## Plastin-3 (I79_021170) in Cricetulus griseus [G3IBY4]

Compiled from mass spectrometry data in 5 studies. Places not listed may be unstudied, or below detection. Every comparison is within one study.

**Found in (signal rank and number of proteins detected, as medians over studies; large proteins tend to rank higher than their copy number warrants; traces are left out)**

* CHO-K1 cells; no. 240 of 4400 (3 studies, 160 to 510)
* CHO-K1GS cells; no. 1500 of 4700 (1 study)

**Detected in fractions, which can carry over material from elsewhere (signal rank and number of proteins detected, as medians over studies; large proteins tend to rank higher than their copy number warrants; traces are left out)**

* CHO cells, subcellular fractions pooled; no. 520 of 4600 (1 study)
* CHO cells, culture medium; no. 350 of 1400 (1 study)